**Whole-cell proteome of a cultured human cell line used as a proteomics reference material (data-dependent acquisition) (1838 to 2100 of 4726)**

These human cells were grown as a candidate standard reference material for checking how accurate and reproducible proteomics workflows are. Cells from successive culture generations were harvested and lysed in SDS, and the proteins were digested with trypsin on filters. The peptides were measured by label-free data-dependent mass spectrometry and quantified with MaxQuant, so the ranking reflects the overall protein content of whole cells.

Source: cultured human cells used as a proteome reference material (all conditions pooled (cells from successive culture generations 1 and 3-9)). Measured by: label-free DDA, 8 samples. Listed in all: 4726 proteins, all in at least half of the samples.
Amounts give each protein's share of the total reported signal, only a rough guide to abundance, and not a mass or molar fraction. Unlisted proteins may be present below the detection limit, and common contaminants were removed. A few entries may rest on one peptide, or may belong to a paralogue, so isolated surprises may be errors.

ABHD11 sn-1-specific diacylglycerol lipase ABHD11 [Q8NFV4] [34 ppm]
ACOT7 Cytosolic acyl coenzyme A thioester hydrolase [O00154] [34 ppm]
ABCF2 ATP-binding cassette sub-family F member 2 [Q9UG63] [34 ppm]
CUL4B Cullin-4B [Q13620] [34 ppm]
ERGIC1 Endoplasmic reticulum-Golgi intermediate compartment protein 1 [Q969X5] [34 ppm]
CUL3 Cullin-3 [Q13618] [34 ppm]
DNAJB6 DnaJ homolog subfamily B member 6 [O75190] [34 ppm]
GATAD2B Transcriptional repressor p66-beta [Q8WXI9] [34 ppm]
WDR18 WD repeat-containing protein 18 [Q9BV38] [34 ppm]
POLR1G DNA-directed RNA polymerase I subunit RPA34 [O15446] [34 ppm]
DSG2 Desmoglein-2 [Q14126] [34 ppm]
MRPS21 Small ribosomal subunit protein bS21m [P82921] [34 ppm]
PBXIP1 Pre-B-cell leukemia transcription factor-interacting protein 1 [Q96AQ6] [34 ppm]
COPS5 COP9 signalosome complex subunit 5 [Q92905] [34 ppm]
OSTF1 Osteoclast-stimulating factor 1 [Q92882] [34 ppm]
KLC1 Kinesin light chain 1 [Q07866] [34 ppm]
POLR2C DNA-directed RNA polymerase II subunit RPB3 [P19387] [34 ppm]
MRPL11 Large ribosomal subunit protein uL11m [Q9Y3B7] [34 ppm]
WDR11 WD repeat-containing protein 11 [Q9BZH6] [34 ppm]
DDX19A/DDX19B ATP-dependent RNA helicase DDX19A [Q9NUU7] [34 ppm]
TSFM Elongation factor Ts, mitochondrial [P43897] [34 ppm]
CCDC124 Coiled-coil domain-containing protein 124 [Q96CT7] [34 ppm]
PMPCB Mitochondrial-processing peptidase subunit beta [O75439] [33 ppm]
NCBP2 Nuclear cap-binding protein subunit 2 [P52298] [33 ppm]
U2SURP U2 snRNP-associated SURP motif-containing protein [O15042] [33 ppm]
DNAJA3 DnaJ homolog subfamily A member 3, mitochondrial [Q96EY1] [33 ppm]
SART1 U4/U6.U5 tri-snRNP-associated protein 1 [O43290] [33 ppm]
DPP3 Dipeptidyl peptidase 3 [Q9NY33] [33 ppm]
MAT2B Methionine adenosyltransferase 2 subunit beta [Q9NZL9] [33 ppm]
PSMB8 Proteasome subunit beta type-8 [P28062] [33 ppm]
MRPS22 Small ribosomal subunit protein mS22 [P82650] [33 ppm]
AP3D1 AP-3 complex subunit delta-1 [O14617] [33 ppm]
GNA11 Guanine nucleotide-binding protein subunit alpha-11 [P29992] [33 ppm]
POLE3 DNA polymerase epsilon subunit 3 [Q9NRF9] [33 ppm]
LYPLA2 Acyl-protein thioesterase 2 [O95372] [33 ppm]
FN3KRP Ketosamine-3-kinase [Q9HA64] [33 ppm]
FLOT2 Flotillin-2 [Q14254] [33 ppm]
MEMO1 Protein MEMO1 [Q9Y316] [33 ppm]
POP7 Ribonuclease P protein subunit p20 [O75817] [33 ppm, detected in 6 of 8]
SACM1L Phosphatidylinositol-3-phosphatase SAC1 [Q9NTJ5] [33 ppm]
PTGES2 Prostaglandin E synthase 2 [Q9H7Z7] [33 ppm]
TCERG1 Transcription elongation regulator 1 [O14776] [33 ppm]
SPG21 Maspardin [Q9NZD8] [33 ppm]
TP53I11 Tumor protein p53-inducible protein 11 [O14683] [33 ppm]
MAOA Amine oxidase [flavin-containing] A [P21397] [33 ppm]
RAB27B Ras-related protein Rab-27B [O00194] [33 ppm]
STIM1 Stromal interaction molecule 1 [Q13586] [33 ppm]
NKRF NF-kappa-B-repressing factor [O15226] [33 ppm]
CEACAM6 Cell adhesion molecule CEACAM6 [P40199] [33 ppm, detected in 7 of 8]
ACAA1 3-ketoacyl-CoA thiolase, peroxisomal [P09110] [32 ppm]
CYP4F11 Cytochrome P450 4F11 [Q9HBI6] [32 ppm]
ASL Argininosuccinate lyase [P04424] [32 ppm]
PMPCA Mitochondrial-processing peptidase subunit alpha [Q10713] [32 ppm]
TIMMDC1 Complex I assembly factor TIMMDC1, mitochondrial [Q9NPL8] [32 ppm]
UPP1 Uridine phosphorylase 1 [Q16831] [32 ppm]
TSPAN8 Tetraspanin-8 [P19075] [32 ppm]
GABARAPL2 Gamma-aminobutyric acid receptor-associated protein-like 2 [P60520] [32 ppm]
GLS Glutaminase kidney isoform, mitochondrial [O94925] [32 ppm]
IFT25 Intraflagellar transport protein 25 homolog [Q9Y547] [32 ppm]
CYP2S1 Cytochrome P450 2S1 [Q96SQ9] [32 ppm]
USP39 Ubiquitin carboxyl-terminal hydrolase 39 [Q53GS9] [32 ppm]
PIN1 Peptidyl-prolyl cis-trans isomerase NIMA-interacting 1 [Q13526] [32 ppm]
UBE2Z Ubiquitin-conjugating enzyme E2 Z [Q9H832] [32 ppm]
PUS1 Pseudouridylate synthase 1 homolog [Q9Y606] [32 ppm]
CHMP1A Charged multivesicular body protein 1a [Q9HD42] [32 ppm]
TM9SF4 Transmembrane 9 superfamily member 4 [Q92544] [32 ppm]
HCFC1 Host cell factor 1 [P51610] [32 ppm]
TOR1AIP1 Torsin-1A-interacting protein 1 [Q5JTV8] [32 ppm]
EEF1A2 Elongation factor 1-alpha 2 [Q05639] [31 ppm]
FDFT1 Squalene synthase [P37268] [31 ppm]
HMOX2 Heme oxygenase 2 [P30519] [31 ppm]
IPO9 Importin-9 [Q96P70] [31 ppm]
ELOF1 Transcription elongation factor 1 homolog [P60002] [31 ppm, detected in 4 of 8]
LSM14A Protein LSM14 homolog A [Q8ND56] [31 ppm]
BRI3 Membrane protein BRI3 [O95415] [31 ppm]
CST3 Cystatin-C [P01034] [31 ppm]
UCHL3 Ubiquitin carboxyl-terminal hydrolase isozyme L3 [P15374] [31 ppm]
NDUFS8 NADH dehydrogenase [ubiquinone] iron-sulfur protein 8, mitochondrial [O00217] [31 ppm]
NCLN BOS complex subunit NCLN [Q969V3] [31 ppm]
TRAPPC3 Trafficking protein particle complex subunit 3 [O43617] [31 ppm]
EMC1 ER membrane protein complex subunit 1 [Q8N766] [31 ppm]
CBFB Core-binding factor subunit beta [Q13951] [31 ppm]
WDR5 WD repeat-containing protein 5 [P61964] [31 ppm]
MRPL47 Large ribosomal subunit protein uL29m [Q9HD33] [31 ppm]
TMBIM6 Bax inhibitor 1 [P55061] [31 ppm]
MRPL24 Large ribosomal subunit protein uL24m [Q96A35] [31 ppm]
AP3M1 AP-3 complex subunit mu-1 [Q9Y2T2] [31 ppm]
PTPA Serine/threonine-protein phosphatase 2A activator [Q15257] [31 ppm]
ANPEP Aminopeptidase N [P15144] [31 ppm]
CDKN2AIPNL CDKN2AIP N-terminal-like protein [Q96HQ2] [31 ppm, detected in 6 of 8]
CNOT9 CCR4-NOT transcription complex subunit 9 [Q92600] [31 ppm]
SDF4 45 kDa calcium-binding protein [Q9BRK5] [31 ppm]
REXO2 Oligoribonuclease, mitochondrial [Q9Y3B8] [31 ppm]
PTPRJ Receptor-type tyrosine-protein phosphatase eta [Q12913] [31 ppm, detected in 7 of 8]
MRPL49 Large ribosomal subunit protein mL49 [Q13405] [31 ppm]
ITGAV Integrin alpha-V [P06756] [31 ppm]
LPCAT3 Lysophospholipid acyltransferase 5 [Q6P1A2] [30 ppm]
AAAS Aladin [Q9NRG9] [30 ppm]
MRPS23 Small ribosomal subunit protein mS23 [Q9Y3D9] [30 ppm]
DDAH2 Putative hydrolase DDAH2 [O95865] [30 ppm]
MOB1A/MOB1B MOB kinase activator 1A [Q9H8S9] [30 ppm]
AHCYL1 S-adenosylhomocysteine hydrolase-like protein 1 [O43865] [30 ppm]
CTSS Cathepsin S [P25774] [30 ppm]
POFUT1 GDP-fucose protein O-fucosyltransferase 1 [Q9H488] [30 ppm]
PEF1 Peflin [Q9UBV8] [30 ppm, detected in 7 of 8]
MRPL55 Large ribosomal subunit protein mL55 [Q7Z7F7] [30 ppm]
DERA Deoxyribose-phosphate aldolase [Q9Y315] [30 ppm]
RANBP3 Ran-binding protein 3 [Q9H6Z4] [30 ppm]
MRPS28 Small ribosomal subunit protein bS1m [Q9Y2Q9] [30 ppm]
LEMD2 LEM domain-containing protein 2 [Q8NC56] [30 ppm]
CHMP3 Charged multivesicular body protein 3 [Q9Y3E7] [30 ppm]
IGF2BP2 Insulin-like growth factor 2 mRNA-binding protein 2 [Q9Y6M1] [30 ppm]
MRPS18B Small ribosomal subunit protein mS40 [Q9Y676] [30 ppm]
EPB41L1 Band 4.1-like protein 1 [Q9H4G0] [30 ppm]
ZNF326 DBIRD complex subunit ZNF326 [Q5BKZ1] [30 ppm]
PDS5A Sister chromatid cohesion protein PDS5 homolog A [Q29RF7] [30 ppm]
YAP1 Transcriptional coactivator YAP1 [P46937] [30 ppm]
RBM12 RNA-binding protein 12 [Q9NTZ6] [30 ppm]
GOLIM4 Golgi integral membrane protein 4 [O00461] [30 ppm]
C11orf98 Uncharacterized protein C11orf98 [E9PRG8] [30 ppm, detected in 7 of 8]
CDC42SE2 CDC42 small effector protein 2 [Q9NRR3] [30 ppm, detected in 5 of 8]
IPO4 Importin-4 [Q8TEX9] [30 ppm]
RAB5B Ras-related protein Rab-5B [P61020] [29 ppm]
NOL7 U3 small nucleolar RNA-associated protein NOL7 [Q9UMY1] [29 ppm, detected in 7 of 8]
FLII Protein flightless-1 homolog [Q13045] [29 ppm]
ATP6AP1 V-type proton ATPase subunit S1 [Q15904] [29 ppm]
TIPRL TIP41-like protein [O75663] [29 ppm]
THOC6 THO complex subunit 6 [Q86W42] [29 ppm]
PGM2 Phosphopentomutase [Q96G03] [29 ppm]
DARS2 Aspartate--tRNA ligase, mitochondrial [Q6PI48] [29 ppm]
HS2ST1 Heparan sulfate 2-O-sulfotransferase 1 [Q7LGA3] [29 ppm]
ERGIC3 Endoplasmic reticulum-Golgi intermediate compartment protein 3 [Q9Y282] [29 ppm]
ARHGEF2 Rho guanine nucleotide exchange factor 2 [Q92974] [29 ppm]
GLB1 Beta-galactosidase [P16278] [29 ppm]
TNPO3 Transportin-3 [Q9Y5L0] [29 ppm]
WASHC2A WASH complex subunit 2A [Q641Q2] [29 ppm]
NOMO2/NOMO3/NOMO1 BOS complex subunit NOMO2 [Q5JPE7] [29 ppm]
RABL3 Rab-like protein 3 [Q5HYI8] [29 ppm]
OTUD6B Deubiquitinase OTUD6B [Q8N6M0] [29 ppm]
VPS52 Vacuolar protein sorting-associated protein 52 homolog [Q8N1B4] [29 ppm]
COL6A1 Collagen alpha-1(VI) chain [P12109] [29 ppm]
CUL1 Cullin-1 [Q13616] [29 ppm]
EPN1 Epsin-1 [Q9Y6I3] [29 ppm]
COX20 Cytochrome c oxidase assembly protein COX20, mitochondrial [Q5RI15] [29 ppm]
CCNT1 Cyclin-T1 [O60563] [29 ppm]
RELA Transcription factor p65 [Q04206] [29 ppm]
SRPK1 SRSF protein kinase 1 [Q96SB4] [29 ppm]
ACACA Acetyl-CoA carboxylase 1 [Q13085] [28 ppm]
EBF2 Transcription factor COE2 [Q9HAK2] [28 ppm]
NUDT2 Bis(5'-nucleosyl)-tetraphosphatase [asymmetrical] [P50583] [28 ppm]
ZC3HAV1 Zinc finger CCCH-type antiviral protein 1 [Q7Z2W4] [28 ppm]
ABCC1 Multidrug resistance-associated protein 1 [P33527] [28 ppm]
NRBP1 Nuclear receptor-binding protein [Q9UHY1] [28 ppm]
NDUFB3 NADH dehydrogenase [ubiquinone] 1 beta subcomplex subunit 3 [O43676] [28 ppm]
AHNAK2 Protein AHNAK2 [Q8IVF2] [28 ppm]
TIGAR Fructose-2,6-bisphosphatase TIGAR [Q9NQ88] [28 ppm]
EMG1 Ribosomal RNA small subunit methyltransferase NEP1 [Q92979] [28 ppm]
INF2 Inverted formin-2 [Q27J81] [28 ppm]
CCDC71L Coiled-coil domain-containing protein 71L [Q8N9Z2] [28 ppm]
NDUFV1 NADH dehydrogenase [ubiquinone] flavoprotein 1, mitochondrial [P49821] [28 ppm]
CLUH Clustered mitochondria protein homolog [O75153] [28 ppm]
MCCC2 Methylcrotonoyl-CoA carboxylase beta chain, mitochondrial [Q9HCC0] [28 ppm]
TMX2 Thioredoxin-related transmembrane protein 2 [Q9Y320] [28 ppm]
VMP1 Vacuole membrane protein 1 [Q96GC9] [28 ppm]
NHERF2 Na(+)/H(+) exchange regulatory cofactor NHE-RF2 [Q15599] [28 ppm]
PPP1R18 Phostensin [Q6NYC8] [28 ppm]
TRIM16 Tripartite motif-containing protein 16 [O95361] [28 ppm]
NUDT19 Acyl-coenzyme A diphosphatase NUDT19 [A8MXV4] [28 ppm]
NDUFS7 NADH dehydrogenase [ubiquinone] iron-sulfur protein 7, mitochondrial [O75251] [28 ppm]
TATDN1 Deoxyribonuclease TATDN1 [Q6P1N9] [28 ppm]
NUP43 Nucleoporin Nup43 [Q8NFH3] [28 ppm]
GADD45GIP1 Large ribosomal subunit protein mL64 [Q8TAE8] [28 ppm]
TBRG4 FAST kinase domain-containing protein 4 [Q969Z0] [27 ppm]
AIFM2 Ferroptosis suppressor protein 1 [Q9BRQ8] [27 ppm]
NTPCR Cancer-related nucleoside-triphosphatase [Q9BSD7] [27 ppm]
CSTF3 Cleavage stimulation factor subunit 3 [Q12996] [27 ppm]
UBE2D1/UBE2D4 Ubiquitin-conjugating enzyme E2 D1 [P51668] [27 ppm, detected in 6 of 8]
TMEM164 Transmembrane protein 164 [Q5U3C3] [27 ppm]
CHRAC1 Chromatin accessibility complex protein 1 [Q9NRG0] [27 ppm, detected in 6 of 8]
NMD3 60S ribosomal export protein NMD3 [Q96D46] [27 ppm]
CKAP5 Cytoskeleton-associated protein 5 [Q14008] [27 ppm]
BAIAP2 BAR/IMD domain-containing adapter protein 2 [Q9UQB8] [27 ppm]
BIN1 Myc box-dependent-interacting protein 1 [O00499] [27 ppm]
MAP1LC3B/MAP1LC3B2 Microtubule-associated protein 1 light chain 3 beta [Q9GZQ8] [27 ppm, detected in 6 of 8]
TM9SF3 Transmembrane 9 superfamily member 3 [Q9HD45] [27 ppm, detected in 7 of 8]
RPRD1A Regulation of nuclear pre-mRNA domain-containing protein 1A [Q96P16] [27 ppm]
POLR1E DNA-directed RNA polymerase I subunit RPA49 [Q9GZS1] [27 ppm]
EPS15L1 Epidermal growth factor receptor substrate 15-like 1 [Q9UBC2] [27 ppm]
GNAS Guanine nucleotide-binding protein G(s) subunit alpha isoforms XLas [Q5JWF2] [27 ppm]
ASF1A Histone chaperone ASF1A [Q9Y294] [27 ppm, detected in 7 of 8]
STX4 Syntaxin-4 [Q12846] [27 ppm]
RO60 RNA-binding protein RO60 [P10155] [27 ppm]
LSM1 U6 snRNA-associated Sm-like protein LSm1 [O15116] [27 ppm]
CIAO2A Cytosolic iron-sulfur assembly component 2A [Q9H5X1] [27 ppm, detected in 7 of 8]
CASP3 Caspase-3 [P42574] [27 ppm]
UBE2T Ubiquitin-conjugating enzyme E2 T [Q9NPD8] [27 ppm]
DNPH1 5-hydroxymethyl-dUMP N-hydrolase [O43598] [27 ppm]
EIF2B2 Translation initiation factor eIF2B subunit beta [P49770] [27 ppm]
UBFD1 Ubiquitin domain-containing protein UBFD1 [O14562] [27 ppm]
H1-3 Histone H1.3 [P16402] [27 ppm, detected in 7 of 8]
ARRB1 Beta-arrestin-1 [P49407] [26 ppm]
ARMC1 Armadillo repeat-containing protein 1 [Q9NVT9] [26 ppm]
VKORC1L1 Vitamin K epoxide reductase complex subunit 1-like protein 1 [Q8N0U8] [26 ppm]
NOP16 Nucleolar protein 16 [Q9Y3C1] [26 ppm, detected in 7 of 8]
IRF3 Interferon regulatory factor 3 [Q14653] [26 ppm]
CMC1 COX assembly mitochondrial protein homolog [Q7Z7K0] [26 ppm, detected in 5 of 8]
ALDH16A1 Aldehyde dehydrogenase family 16 member A1 [Q8IZ83] [26 ppm]
NRAS GTPase NRas [P01111] [26 ppm]
RAD21 Double-strand-break repair protein rad21 homolog [O60216] [26 ppm]
PPP3R1 Calcineurin subunit B type 1 [P63098] [26 ppm]
PRKAG1 5'-AMP-activated protein kinase subunit gamma-1 [P54619] [26 ppm]
PRKAA1 5'-AMP-activated protein kinase catalytic subunit alpha-1 [Q13131] [26 ppm]
RHOC Rho-related GTP-binding protein RhoC [P08134] [26 ppm, detected in 7 of 8]
PDCL3 Phosducin-like protein 3 [Q9H2J4] [26 ppm]
IRF2BP2 Interferon regulatory factor 2-binding protein 2 [Q7Z5L9] [26 ppm]
SNX9 Sorting nexin-9 [Q9Y5X1] [26 ppm]
PRKRA Interferon-inducible double-stranded RNA-dependent protein kinase activator A [O75569] [26 ppm]
WFS1 Wolframin [O76024] [26 ppm]
PLRG1 Pleiotropic regulator 1 [O43660] [26 ppm]
NDUFB5 NADH dehydrogenase [ubiquinone] 1 beta subcomplex subunit 5, mitochondrial [O43674] [26 ppm]
C12orf57 Protein C10 [Q99622] [26 ppm]
PEA15 Astrocytic phosphoprotein PEA-15 [Q15121] [26 ppm, detected in 6 of 8]
FMR1 Fragile X messenger ribonucleoprotein 1 [Q06787] [26 ppm]
SHMT1 Serine hydroxymethyltransferase, cytosolic [P34896] [26 ppm]
NUP37 Nucleoporin Nup37 [Q8NFH4] [26 ppm]
CTSH Pro-cathepsin H [P09668] [26 ppm]
PIH1D1 PIH1 domain-containing protein 1 [Q9NWS0] [26 ppm]
NUP88 Nuclear pore complex protein Nup88 [Q99567] [26 ppm]
NOL3 Nucleolar protein 3 [O60936] [26 ppm]
HEXIM1 Protein HEXIM1 [O94992] [26 ppm]
PRPSAP2 Phosphoribosyl pyrophosphate synthase-associated protein 2 [O60256] [26 ppm]
POP1 Ribonucleases P/MRP protein subunit POP1 [Q99575] [26 ppm]
SCFD1 Sec1 family domain-containing protein 1 [Q8WVM8] [25 ppm]
EXOSC6 Exosome complex component MTR3 [Q5RKV6] [25 ppm]
KRT7 Keratin, type II cytoskeletal 7 [P08729] [25 ppm]
FKBP5 Peptidyl-prolyl cis-trans isomerase FKBP5 [Q13451] [25 ppm]
PEX19 Peroxisomal biogenesis factor 19 [P40855] [25 ppm]
INIP SOSS complex subunit C [Q9NRY2] [25 ppm, detected in 7 of 8]
CHCHD10 Coiled-coil-helix-coiled-coil-helix domain-containing protein 10, mitochondrial [Q8WYQ3] [25 ppm, detected in 6 of 8]
QKI KH domain-containing RNA-binding protein QKI [Q96PU8] [25 ppm]
PPP6R2 Serine/threonine-protein phosphatase 6 regulatory subunit 2 [O75170] [25 ppm]
TMEM38B Trimeric intracellular cation channel type B [Q9NVV0] [25 ppm]
BLM RecQ-like DNA helicase BLM [P54132] [25 ppm]
SLTM SAFB-like transcription modulator [Q9NWH9] [25 ppm]
NPM3 Nucleoplasmin-3 [O75607] [25 ppm]
TMEM230 Transmembrane protein 230 [Q96A57] [25 ppm, detected in 7 of 8]
NUP133 Nuclear pore complex protein Nup133 [Q8WUM0] [25 ppm]
GON7 EKC/KEOPS complex subunit GON7 [Q9BXV9] [25 ppm]
BOP1 Ribosome biogenesis protein BOP1 [Q14137] [25 ppm]
GPKOW G-patch domain and KOW motifs-containing protein [Q92917] [25 ppm]
FAM107B Protein FAM107B [Q9H098] [25 ppm]
HS1BP3 HCLS1-binding protein 3 [Q53T59] [25 ppm]
MRPL23 Large ribosomal subunit protein uL23m [Q16540] [25 ppm]
TMEM256 Transmembrane protein 256 [Q8N2U0] [25 ppm]
MTX1 Metaxin-1 [Q13505] [25 ppm]
EMC10 ER membrane protein complex subunit 10 [Q5UCC4] [25 ppm, detected in 6 of 8]
SEC23B Protein transport protein Sec23B [Q15437] [25 ppm]
POLE4 DNA polymerase epsilon subunit 4 [Q9NR33] [25 ppm]
TSEN15 tRNA-splicing endonuclease subunit Sen15 [Q8WW01] [25 ppm]
HNRNPLL Heterogeneous nuclear ribonucleoprotein L-like [Q8WVV9] [25 ppm]
AP1S1 AP-1 complex subunit sigma-1A [P61966] [25 ppm]
RFC5 Replication factor C subunit 5 [P40937] [25 ppm]
SLC35B2 Adenosine 3'-phospho 5'-phosphosulfate transporter 1 [Q8TB61] [25 ppm]